# Danio rerio aldh1a2 – Aldehyde dehydrogenase 1 family, member A2

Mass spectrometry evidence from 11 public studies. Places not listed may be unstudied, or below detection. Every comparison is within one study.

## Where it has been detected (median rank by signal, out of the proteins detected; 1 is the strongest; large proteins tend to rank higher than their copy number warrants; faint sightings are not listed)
  testis: rank 30 of 1100 (1 study)
  liver: rank 230 of 5200 (1 study)
  atrium: rank 230 of 5300 (1 study)
  ventricle: rank 390 of 5000 (1 study)
  sperm: rank 450 of 4700 (1 study)
  heart atrium: rank 340 of 830 (1 study)
  heart: rank 420 of 1200 (1 study)
  larva: rank 970 of 6000 (1 study)
  gut: rank 310 of 480 (1 study)
  eye: rank 840 of 2700 (1 study)
  larval trunk: rank 1800 of 5700 (1 study)
  endothelial cells: rank 1200 of 2000 (1 study)